## Salmo salar LOC106586139 (Complement C3-like)

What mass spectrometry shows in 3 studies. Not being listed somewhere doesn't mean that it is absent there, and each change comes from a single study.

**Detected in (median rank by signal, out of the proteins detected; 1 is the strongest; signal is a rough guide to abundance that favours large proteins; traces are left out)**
blood plasma	no. 28 of 370 (1 study)
blood serum	no. 33 of 440 (1 study)
pituitary gland	no. 1800 of 9400 (1 study)
telencephalon	no. 4600 of 9700 (1 study)
medulla oblongata	no. 5400 of 9100 (1 study)
cerebellum	no. 5900 of 9300 (1 study)
optic tectum	no. 6000 of 9400 (1 study)